**Hexadecanedioic acid**

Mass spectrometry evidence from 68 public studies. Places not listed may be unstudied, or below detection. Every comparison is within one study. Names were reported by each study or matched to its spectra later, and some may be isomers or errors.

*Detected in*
• blood plasma (Homo sapiens)  12 studies
• feces (Homo sapiens)  8 studies
• blood serum (Homo sapiens)  7 studies
• blood serum (Mus musculus)  7 studies
• cecal contents (Mus musculus)  5 studies
• blood plasma (Mus musculus)  4 studies
• feces (microbial community with Homo sapiens)  3 studies
• feces (Mus musculus)  2 studies
• liver (Mus musculus)  2 studies
• colon contents (Mus musculus)  2 studies
• right ventricle (Rattus norvegicus)  2 studies
• skeletal muscle (Bos taurus)  1 study
• MDCK cells (Canis lupus familiaris)  1 study
• mother bulb (Corydalis yanhusuo)  1 study
• son bulb (Corydalis yanhusuo)  1 study
• larva (Danio rerio)  1 study
• head (Drosophila melanogaster)  1 study
• cultured cells (Eggerthella lenta)  1 study
• fruit (Eriobotrya japonica)  1 study
• cultured cells (Fusobacterium nucleatum)  1 study
• blood serum (Homo sapiens with Plasmodium falciparum)  1 study
• liver (Homo sapiens)  1 study
• fibroblasts (Homo sapiens)  1 study
• saliva (Homo sapiens)  1 study
• intestinal lumen (Homo sapiens)  1 study
• stool (Homo sapiens)  1 study
• thyroid (Homo sapiens)  1 study
• urine (Homo sapiens)  1 study
• liver (Macaca fascicularis)  1 study
• blood serum (Macaca fascicularis)  1 study
• hepatic portal vein serum (Macaca fascicularis)  1 study
• lung (Mus musculus)  1 study
• cecal contents (Mus musculus with Clostridioides difficile)  1 study
• skeletal muscle (Mus musculus)  1 study
• soft tissue sarcoma (Mus musculus)  1 study
• blood plasma (Mus musculus with Plasmodium chabaudi)  1 study
• hippocampus (Mus musculus)  1 study
• hypothalamus (Mus musculus)  1 study
• medulla (Mus musculus)  1 study
• midbrain (Mus musculus)  1 study
• olfactory bulb (Mus musculus)  1 study
• pons (Mus musculus)  1 study
• thalamus (Mus musculus)  1 study
• basal ganglia (Mus musculus)  1 study
• cecum (Mus musculus with Escherichia coli)  1 study
• cecum (Mus musculus)  1 study
• bone marrow-derived macrophages (Mus musculus)  1 study
• cecal contents (Mus musculus with Eggerthella lenta)  1 study
• large intestine contents (Mus musculus)  1 study
• large intestine contents (Mus musculus with Eggerthella lenta)  1 study
• small intestine contents (Mus musculus)  1 study
• small intestine contents (Mus musculus with Eggerthella lenta)  1 study
• colon mucosa (Mus musculus)  1 study
• stomach contents (Mus musculus)  1 study
• proximal small intestine contents (Mus musculus)  1 study
• mid small intestine contents (Mus musculus)  1 study
• distal small intestine contents (Mus musculus)  1 study
• edible part (Olea europaea)  1 study
• rumen fluid (Ovis aries)  1 study
• fruit (Prunus armeniaca)  1 study
• blood plasma (Rattus norvegicus)  1 study
• blood plasma (Sorex araneus)  1 study
• stool culture (microbial community)  1 study

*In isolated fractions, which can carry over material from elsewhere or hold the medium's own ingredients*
• egg, lipid extract (Apis mellifera)  1 study

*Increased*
• Plasmodium falciparum malaria vs before infection — serum of children — 1.7× (n=99)
• immediately after race walking vs before exercise — serum of male student race walkers — 1.6× (n=19)
• 30 h after C. difficile challenge vs before challenge — cecal content of cefoperazone-treated adult C57BL/6 mice — 1.7× (n=7)
• maturity period vs expansion period — mother bulbs of field-grown Corydalis yanhusuo — 3.5× (n=3)
• maturity period vs expansion period — son bulbs of field-grown Corydalis yanhusuo — 3.9× (n=3)

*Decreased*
• amoxicillin vs vehicle — luminal contents of the cecum of C57BL/6 mice — 6.1× (n=6)
• amoxicillin vs vehicle — luminal contents of the colon of C57BL/6 mice — 2.4× (n=5)
• colorectal cancer vs healthy controls — human feces — 1.7× (n=30)